== Bos taurus Palladin, cytoskeletal associated protein (PALLD) [A0A3Q1LG90] ==

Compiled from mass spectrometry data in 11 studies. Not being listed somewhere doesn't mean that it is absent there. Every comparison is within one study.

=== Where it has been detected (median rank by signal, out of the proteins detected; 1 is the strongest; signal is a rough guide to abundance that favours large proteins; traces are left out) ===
- granulosa cells [rank 790 of 4100 (1 study)]
- blastocyst [rank 610 of 2200 (2 studies, 440 to 770)]
- myoblasts [rank 1300 of 4800 (1 study)]
- submandibular gland [rank 1400 of 3100 (1 study)]
- rumen epithelium [rank 1500 of 3000 (1 study)]
- kidney [rank 2000 of 5200 (1 study)]
- MDBK cells (Bos taurus with Caprine alphaherpesvirus 1) [rank 2000 of 3100 (1 study)]
- MDBK cells [rank 2000 of 3100 (1 study)]
- testis [rank 2900 of 4400 (1 study)]

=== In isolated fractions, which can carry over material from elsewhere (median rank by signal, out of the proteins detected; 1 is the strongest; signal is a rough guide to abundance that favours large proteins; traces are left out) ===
- oviduct, decellularized extracellular matrix [rank 220 of 2500 (1 study)]
- ovarian medulla, decellularized extracellular matrix [rank 260 of 2200 (1 study)]
- ovarian cortex, decellularized extracellular matrix [rank 330 of 1900 (1 study)]

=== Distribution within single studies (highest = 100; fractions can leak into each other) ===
- oviduct decellularized extracellular matrix 100, ovarian medulla decellularized extracellular matrix 85, ovarian cortex decellularized extracellular matrix 56, endometrium decellularized extracellular matrix 19

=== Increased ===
- estrous cycle day >18 vs day 13-17 (regression) [corpus luteum of German Fleckvieh dairy cows]: 3.7-fold (n=8)

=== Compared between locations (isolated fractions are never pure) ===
- endometrium vs oviduct [Bos taurus decellularized extracellular matrix]: 5-fold lower (n=10)